Title: GTP-binding protein (Ifi47), Mus musculus [Q61635]

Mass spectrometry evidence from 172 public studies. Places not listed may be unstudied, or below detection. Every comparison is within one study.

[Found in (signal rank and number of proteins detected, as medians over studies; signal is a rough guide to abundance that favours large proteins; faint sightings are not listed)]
* spleen T cells [rank 100 of 3300 (1 study)]
* CD4+ T cells [rank 190 of 6300 (8 studies, middle half 170 to 620)]
* liver sinusoidal endothelial cells [rank 200 of 6500 (1 study)]
* preMegE bone marrow progenitors [rank 230 of 4200 (1 study)]
* CD8+ T cells [rank 320 of 6500 (7 studies, 170 to 460)]
* lymph node T cells [rank 350 of 7000 (1 study)]
* T cells [rank 430 of 5100 (2 studies, 360 to 500)]
* preCFU-E bone marrow progenitors [rank 430 of 4400 (1 study)]
* lung fibroblasts [rank 560 of 7100 (1 study)]
* Th2 cells [rank 680 of 7200 (2 studies, 310 to 1000)]
* reticulocytes [rank 400 of 2000 (1 study)]
* splenic red pulp macrophages [rank 730 of 6400 (1 study)]
* thymus [rank 900 of 8000 (1 study)]
* spleen [rank 810 of 6300 (6 studies, 410 to 1300)]
* liver endothelial cells [rank 710 of 4100 (1 study)]
* peritoneal exudate cells [rank 790 of 4700 (1 study)]
* cecal submucosal edema [rank 530 of 2100 (1 study)]
* skin fibroblasts [rank 930 of 5400 (1 study)]
* naive CD4+ T cells [rank 620 of 2300 (2 studies, 140 to 1100)]
* bone marrow neutrophils [rank 780 of 3400 (1 study)]
* preosteoclasts [rank 1000 of 5600 (1 study)]
* hematopoietic stem cells [rank 480 of 1200 (1 study)]
* bone marrow [rank 950 of 4400 (4 studies, 540 to 1600)]
* peritoneal macrophages [rank 1200 of 6800 (1 study)]
* blood basophils [rank 880 of 3700 (1 study)]
* ileum [rank 920 of 3800 (2 studies, 870 to 960)]
* pre-B cells [rank 840 of 3100 (1 study)]
* podocytes [rank 1300 of 7400 (1 study)]
* blood progenitor cells [rank 1400 of 8300 (1 study)]
* hepatocellular carcinoma tumor [rank 530 of 1100 (1 study)]
* bone marrow monocytes [rank 1000 of 4100 (1 study)]
* Ba/F3 cells [rank 1200 of 5700 (1 study)]
* lung neutrophils [rank 1000 of 4000 (2 studies, 520 to 1500)]
* peritoneal mast cells [rank 1100 of 4700 (1 study)]
* AML cells [rank 1200 of 5600 (1 study)]
* induced regulatory T cells [rank 1000 of 3800 (1 study)]
* hematopoietic progenitor cells [rank 1400 of 6600 (1 study)]
* lung [rank 1300 of 5800 (11 studies, middle half 860 to 1600)]
* blood myeloid cells [rank 1400 of 6000 (1 study)]
* bone marrow inflammatory monocytes [rank 1600 of 6700 (1 study)]
* blood plasma [rank 610 of 960 (1 study)]
* calvaria [rank 1300 of 4600 (1 study)]
* B cells [rank 1200 of 3400 (1 study)]
* forearm bone [rank 1600 of 6400 (1 study)]
* intestine [rank 1800 of 7600 (3 studies, 1600 to 4000)]
* liver [rank 1400 of 4800 (37 studies, middle half 1200 to 1700)]
* kidney abscess (Mus musculus with Staphylococcus aureus) [rank 950 of 2100 (1 study)]
* femur [rank 1700 of 6200 (1 study)]
* back skin dermis [rank 920 of 1900 (1 study)]
* bone marrow-derived macrophages [rank 1700 of 6100 (5 studies, 570 to 2100)]
* pelvis [rank 1700 of 6100 (1 study)]
* Th17 cells [rank 1800 of 6000 (1 study)]
* cerebrospinal fluid [rank 1200 of 2800 (1 study)]
* hepatocytes [rank 1900 of 7100 (2 studies, 950 to 2900)]
* small intestine [rank 1700 of 5200 (1 study)]
* kidney glomerulus [rank 2200 of 8800 (1 study)]
* glomerular endothelial cells [rank 1500 of 4000 (1 study)]
* colon [rank 1300 of 2900 (4 studies, 1000 to 1900)]
* proximal colon [rank 1900 of 5900 (1 study)]
* glomeruli [rank 2500 of 9700 (1 study)]
* brain endothelial cells [rank 1700 of 4300 (5 studies, 1100 to 2500)]
* ear dermis [rank 1100 of 2000 (1 study)]
* forebrain [rank 2200 of 7600 (1 study)]
* heart left ventricle [rank 1800 of 5100 (1 study)]
* synovial fluid [rank 1100 of 2000 (1 study)]
* lineage-negative bone marrow cells [rank 1700 of 4000 (1 study)]
* mesangial cells [rank 1700 of 3500 (1 study)]
* abscess interface (Mus musculus with Staphylococcus aureus) [rank 1300 of 2200 (1 study)]
* intestinal epithelial cells [rank 2500 of 7300 (1 study)]
* CT26 cells [rank 1400 of 2100 (1 study)]
* N9 microglia [rank 2400 of 6300 (1 study)]
* kidney (Mus musculus with Mouse kidney parvovirus) [rank 1400 of 2100 (1 study)]
* alveolar type 2 cells [rank 1900 of 3700 (1 study)]
* right atrium [rank 2400 of 5500 (1 study)]
* distal colon [rank 2700 of 6000 (1 study)]
* kidney [rank 3100 of 7900 (5 studies, 1600 to 5700)]
* gonadal white adipocytes [rank 3200 of 7600 (1 study)]
* bEnd.3 cells [rank 2800 of 5600 (1 study)]
* cortical astrocytes [rank 3100 of 6500 (1 study)]
* cortex [rank 3200 of 6700 (1 study)]
* thalamus [rank 3700 of 8800 (1 study)]
* primary myoblasts [rank 3200 of 6000 (1 study)]
* left atrium [rank 3000 of 5500 (1 study)]
* adipose tissue [rank 3400 of 6500 (1 study)]
* small intestine epithelium [rank 3000 of 4900 (1 study)]
* IMG microglial cells [rank 3800 of 7700 (2 studies, 2900 to 4700)]
* AML12 cells [rank 2800 of 4100 (1 study)]
* large intestine [rank 3800 of 7300 (1 study)]
* gonadal adipose tissue [rank 3600 of 6400 (1 study)]
* right ventricle [rank 3200 of 5100 (1 study)]
* subcutaneous white adipose tissue [rank 3600 of 6100 (1 study)]
* left ventricle [rank 3300 of 4900 (1 study)]
* hepatoma cells [rank 4500 of 8600 (1 study)]
* pancreas [rank 4500 of 7900 (1 study)]
* cancer-associated fibroblasts [rank 3700 of 5500 (1 study)]
* pancreatic islets [rank 3800 of 5500 (1 study)]
* cardiomyocytes [rank 3800 of 5500 (1 study)]
* stomach [rank 4500 of 7700 (3 studies, 3300 to 5500)]
* thoracic aorta [rank 4700 of 7900 (1 study)]
* brain [rank 6400 of 9900 (1 study)]

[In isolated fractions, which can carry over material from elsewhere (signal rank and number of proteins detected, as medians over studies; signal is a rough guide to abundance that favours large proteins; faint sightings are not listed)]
* blood plasma, extracellular vesicles [rank 45 of 1500 (1 study)]
* brain endothelial cells, extracellular vesicles [rank 690 of 4900 (1 study)]
* induced regulatory T cells, cell surface [rank 550 of 2400 (1 study)]
* lung, nuclear extract [rank 1000 of 7400 (1 study)]
* bone marrow neutrophils, neutrophil extracellular traps [rank 840 of 4600 (1 study)]
* brain microvessels, microvascular fragments [rank 1300 of 9100 (1 study)]
* bone marrow neutrophils, neutrophil extracellular traps (Mus musculus with SFTS virus) [rank 1200 of 4200 (1 study)]
* liver, nuclear extract [rank 1900 of 6500 (1 study)]

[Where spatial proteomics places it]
* cytoplasm [liver]

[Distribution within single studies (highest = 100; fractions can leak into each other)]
* glomerular endothelial cells 100, mesangial cells 71, podocytes 25
* liver 100, kidney 24, brain 18
* liver 100, kidney 27, brain 17
* spleen 100, bone marrow 91, lung 71, small intestine 64, down to heart 12

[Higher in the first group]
* LPS (24 h) vs untreated, wild type — bone marrow-derived macrophages from mice — 12× (n=3)
* LPS (48 h) vs untreated, wild type — bone marrow-derived macrophages from mice — 14× (n=3)
* LPS (10 ng/ml, 24 h) vs untreated — bone marrow-derived macrophages differentiated in vitro with M-CSF from C57BL/6J mice — 3.5× (n=4)
* LPS and IFN-gamma (M1-like) vs IL-4 (M2-like) polarisation — bone marrow-derived macrophages from C57BL/6 mice differentiated in culture with M-CSF — 4.1× (n=3)
* interferon gamma vs untreated — cultured Kras-driven mouse cancer cells (PMXS vector control line) — 2.7× (n=3)
* DSS-induced colitis vs healthy control — colon of adult C57BL/6 mice — 1.6× (n=2)
* DSS colitis vs untreated — FFPE colon tissue of mice — quantified only in DSS (n=3)
* treated vs untreated — distal colon of mice — 3.9× (n=8)
* 50 nM rapamycin (40 h) vs DMSO in control cells — mouse EPP2 pancreatic cancer cells with doxycycline-induced Cas9 — 2.9× (n=5)
* 50 nM rapamycin (40 h) vs DMSO in Ctu1 knockout cells — mouse EPP2 pancreatic cancer cells with doxycycline-induced Cas9 — 1.6× (n=5)
* RDEB vs wild type, 10 weeks old — forepaws of mice — 15× (n=3)
* LPS (24 h) vs untreated, in wild type cells — immortalized adult-derived mouse microglial (IMG) cells — 3.3× (n=3)
* LPS (24 h) vs untreated, in Kdm5b knockout cells — immortalized adult-derived mouse microglial (IMG) cells — 2.1× (n=3)
* wild-type Citrobacter rodentium infection vs uninfected — intestinal epithelial cells isolated from the colon of mice — 2.7× (n=2)
* infection with Citrobacter rodentium lacking Map and EspF vs uninfected — intestinal epithelial cells isolated from the colon of mice — 2.2× (n=2)
* unilateral ureteral obstruction vs sham operation — kidney of adult mice — quantified only in UUO (n=5)
* 4 weeks vs 1 week of age — kidney of C57BL/6J mice — 2.2× (n=10)
* liver-specific Uox knockout vs control — kidney of mice with hepatocyte-specific Uox deletion and control mice — 1.9× (n=6)
* high-fat diet, L-NAME and chronic hypoxia vs standard chow diet — left ventricle of adult mice — 1.9× (n=5)
* chronic hypoxia added to high-fat diet and L-NAME vs high-fat diet and L-NAME alone — left ventricle of adult mice — 1.9× (n=5)
* hepatocyte Tsc1 knockout with RagA GTP vs wild type — livers of adult female mice after 24 h fasting — 1.7× (n=4)
* arachidonic acid-rich ARASCO oil diet vs standard HFFC diet, in Faah S268D knock-in mice — liver of adult mice fed a high-fat, high-fructose, high-cholesterol (HFFC) diet — 1.7× (n=7)
* LPS vs saline control — lung of adult male C57BL/6 mice — 1.9× (n=3)
* LPS plus insulin vs saline control — lung of adult male C57BL/6 mice — 1.8× (n=3)
* LPS (100 ng/ml, 24 h) vs untrained — macrophages differentiated in culture from mouse Hoxb8 progenitors with M-CSF — 11× (n=4)
* poly(I:C) (10 µg/ml, 24 h) vs untrained — macrophages differentiated in culture from mouse Hoxb8 progenitors with M-CSF — 8× (n=4)
* tirapazamine-resistant subline (kept in 5 µM tirapazamine) vs parental line — mouse MH22a hepatoma cells — 2.1× (n=3)
* 4F mini-oocytes (day 21) vs in vivo fully grown oocytes — oocyte-like cells (mini-oocytes) induced in culture from mouse embryonic stem cells vs fully grown oocytes collected from ovaries of mice — 2.7× (n=3)
* cerulein-induced acute pancreatitis vs sham — pancreas of mice — 2× (n=6)
* treated vs untreated — proximal colon of mice — 2.2× (n=8)
* LPS vs untreated, in ROSA control knockout cells — RAW264.7-Dox-Cas9 mouse macrophage cells with Cas9 induced by doxycycline — 3.9× (n=3)
* 4 weeks vs 1 week of age — spleen of C57BL/6J mice — 2.5× (n=10)

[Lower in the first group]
* LPS plus dexamethasone vs LPS alone (24 h) — bone marrow-derived macrophages differentiated in vitro with M-CSF from C57BL/6J mice — 2.5× (n=4)
* heterozygous Chchd10 mutant knock-in vs wild type — heart tissue of mice — 1.4× (n=4)
* Kdm5b knockout pool vs wild type, both with LPS for 24 h — immortalized adult-derived mouse microglial (IMG) cells — 1.7× (n=3)
* 4 weeks vs 1 week of age — liver of C57BL/6J mice — 2.2× (n=10)
* IgE and IL-4 vs untreated — cultured primary mouse mast cells — 2× (n=4)
* Psmb7 knockout vs ROSA control knockout, both stimulated with LPS — RAW264.7-Dox-Cas9 mouse macrophage cells with Cas9 induced by doxycycline — 1.7× (n=3)
* Ypel5 conditional knockout vs wild type — sorted blood reticulocytes of mice — 1.6× (n=3)
* pathogenic Th2 (TSLP + anti-GITR) vs classical Th2 polarisation, in HDAC1 knockout cells — in vitro polarised CD4+ T cells from spleen and lymph nodes of mice — 1.7× (n=4)

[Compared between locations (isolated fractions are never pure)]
* isolated brain endothelial cells vs full brain tissue — Mus musculus — 18× higher (n=4)
* kidney vs brain — Mus musculus — 1.5× higher (n=2)
* kidney vs liver, ZT4 — Mus musculus nuclear extract — 3.5× lower (n=3)
* kidney vs liver, ZT7 — Mus musculus nuclear extract — 2.5× lower (n=3)
* kidney vs liver, ZT10 — Mus musculus nuclear extract — 11× lower (n=3)
* liver vs brain — Mus musculus — 5.7× higher (n=2)
* podocytes vs endothelial cells — Mus musculus — 3.9× lower (n=5)
* preCFU-E vs preMegE, both wild type — Mus musculus — 1.8× lower (n=3)
* right atrium vs right ventricle — heart tissue of mice — 2.5× higher (n=3)